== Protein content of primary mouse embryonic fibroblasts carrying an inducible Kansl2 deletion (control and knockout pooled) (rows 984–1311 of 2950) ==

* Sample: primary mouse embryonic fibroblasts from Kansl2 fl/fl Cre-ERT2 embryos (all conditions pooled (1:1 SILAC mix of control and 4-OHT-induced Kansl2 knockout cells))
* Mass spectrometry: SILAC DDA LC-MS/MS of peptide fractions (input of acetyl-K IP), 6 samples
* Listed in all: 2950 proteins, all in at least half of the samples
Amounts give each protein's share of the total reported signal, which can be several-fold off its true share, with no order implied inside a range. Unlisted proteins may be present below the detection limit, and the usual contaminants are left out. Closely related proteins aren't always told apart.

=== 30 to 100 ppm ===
* Aacs
* Aak1
* Abcf1
* Abcf2
* Abi3bp
* Acad9
* Acat2
* Acot7
* Acsf2
* Adam10
* Adamts1
* Adk
* Adpgk
* Aimp2
* Ak1
* Akap9
* Aldh3a2
* Aldh6a1
* Alyref/Alyref2
* Ano6
* Anp32b
* Ap3b1
* Ap3d1
* Apex1
* Arhgap1
* Arl8a
* Atp13a1
* Atp5if1
* Atp5mf
* Atp5mk
* Atp6v1c1
* Atxn2l
* Bag2
* Bax
* Blmh
* Bsg
* Bst2
* Btf3l4
* Bub3
* Cacybp
* Camk2g
* Ccdc80
* Cd9
* Cdc37
* Cdipt
* Cdv3
* Chchd2
* Chtop
* Clint1
* Cltb
* Cmpk1
* Cnbp
* Cndp2
* Col2a1
* Col4a2
* Col8a1
* Cope
* Cops2
* Cops3
* Cops4
* Copz1
* Cox7a2
* Creld2
* Csnk1a1
* Cyfip1
* Dazap1
* Dbnl
* Dclk1
* Ddx6
* Dhrs1
* Dlg1
* Dnajc13
* Dnm2
* Dpp7
* Dync1li1
* Dync1li2
* Dynll1
* Dynlrb1
* Edc4
* Eftud2
* Egfr
* Eif1/Eif1b
* Eif2a
* Eif4a2
* Eif5
* Eif5b
* Eloc
* Emc2
* Epha2
* Erlec1
* Etfdh
* Ewsr1
* Faf2
* Fam114a1
* Farsa
* Farsb
* Fat4
* Fhl3
* Fkbp2
* Fndc3b
* Fxr1
* G3bp2
* G6pdx
* Galnt2
* Gatd3
* Gdi1
* Gfpt1
* Ghitm
* Gla
* Glrx5
* Gm2a
* Gnaq
* Gng5
* Golga2
* Golga5
* Got1
* Gpc6
* Gpd2
* Gpnmb
* Gpx7
* Grem1
* Grpel1
* Gspt1/Gspt2
* Hadh
* Hgs
* Hibadh
* Hk2
* Hmgb1
* Hmgcs1
* Hnrnpdl
* Hnrnpr
* Hnrnpul1
* Hpcal1/Hpca
* Hprt1
* Hsd17b7
* Hspa1a/Hspa1b
* Iars2
* Ide
* Ier3ip1
* Igf2bp1
* Ilf2
* Impa1
* Ints11
* Ipo7
* Ipo9
* Itgb5
* Itpr3
* Jak1
* Kank2
* Klc1
* Kpna4
* Lamtor5
* Lgals3bp
* Lims1
* Lmod1
* Loxl1
* Lss
* Lta4h
* Ltbp1
* Ltbp2
* Luc7l2
* Macf1
* Macroh2a2
* Map1lc3a
* Marcksl1
* Mcfd2
* Mgp
* Mgst1
* Mia3
* Micos10
* Mmp2
* Mrpl12
* Mt1
* Mt2
* Mtch1
* Mthfd1
* Mtpn
* Mxra8
* Myh14
* Myl9
* Myo1d
* Myo5a
* Naga
* Nap1l1
* Nap1l4
* Naxe
* Ndufa5
* Ndufa7
* Ndufa8
* Ndufs6
* Ndufv2
* Nenf
* Neo1
* Nexn
* Nit2
* Nln
* Nmt1
* Nop2
* Npepps
* Nptn
* Nras
* Nrp1
* Nucb2
* Nudc
* Numa1
* Nup205
* Nutf2
* Ostc
* Otub1
* Paics
* Parva
* Pawr
* Pdap1
* Pea15
* Plaa
* Plpp3
* Pmpca
* Ppa1
* Ppfibp1
* Ppid
* Ppp1ca
* Ppp2ca
* Ppp2r5d
* Ppp3ca
* Praf2
* Prnp
* Prrc2c
* Prss23
* Psmb3
* Psmc4
* Psmd14
* Psmd7
* Psmd8
* Ptgis
* Qars1
* Rab1b
* Rab8a
* Rab9a
* Rbbp4
* Rbbp7
* Rbms2
* Rdh11
* Rdx
* Reck
* Rer1
* Rexo2
* Rps10
* Rps15
* Rragc/Rragd
* Rsl1d1
* Rsu1
* Rtn1
* RTRAF
* Ruvbl2
* Sae1
* Samhd1
* Sap18
* Scamp3
* Sdcbp
* Serinc1
* Serpinb9
* Serpinb9b
* Sf1
* Sf3a1
* Sf3a3
* Sf3b2
* Sf3b3
* Sfxn1
* Sgta
* Sh3bgrl3
* Slc44a2
* Slit2
* Slit3
* Slmap
* Snap23
* Sntb2
* Snx2
* Snx9
* Sorbs2
* Spcs1
* Sqor
* Sri
* Srm
* Srp54
* Srp68
* Srp72
* Srrt
* Srsf7
* Ssr3
* Stat3
* Stoml2
* Stt3b
* Sub1
* Suclg2
* Sumo2/Sumo3
* Tax1bp1
* Tbca
* Tcea1
* Tfg
* Tgm2
* Tjp1
* Tln2
* Tm9sf2
* Tmed3
* Tmem176b
* Tmem33
* Tmtc3
* Tmx1
* Tom1
* Top1
* Tpd52l2
* Tspan31
* Twf1
* Txnl1
* Ubap2l
* Ube2d3
* Ube2v2
* Ubxn4
* Uchl1
* Upf1
* Uqcrb
* Usp9x
* Vamp8
* Vasp
* Vwa5a
* Wls
* Xpnpep1
* Zmpste24